mylpfa – Myosin regulatory light chain 2, skeletal muscle isoform A, Danio rerio

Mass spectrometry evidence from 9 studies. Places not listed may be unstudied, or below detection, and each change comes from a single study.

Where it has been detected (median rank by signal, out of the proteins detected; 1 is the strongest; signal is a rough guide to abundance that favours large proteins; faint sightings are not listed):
- larval trunk	no. 9 of 5700 (1 study)
- larva	no. 16 of 1300 (3 studies, 10 to 220)
- endothelial cells	no. 57 of 2000 (1 study)
- testis	no. 57 of 1100 (1 study)
- liver	no. 71 of 700 (1 study)
- eye	no. 230 of 2700 (1 study)
- brain	no. 340 of 800 (1 study)
- gastrointestinal tract	no. 1000 of 1700 (1 study)